Mesocricetus auratus Gclc – Glutamate--cysteine ligase

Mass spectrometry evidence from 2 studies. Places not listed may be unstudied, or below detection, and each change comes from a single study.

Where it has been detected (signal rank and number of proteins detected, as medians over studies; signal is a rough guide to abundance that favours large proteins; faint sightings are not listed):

inferior colliculus: #1500 of 5000 (1 study)
BHK-21 cells: #3800 of 7000 (1 study)

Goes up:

hamster BHK-21 fibroblast cells | 4 °C cold exposure vs 37 °C | 1.4-fold (n=4)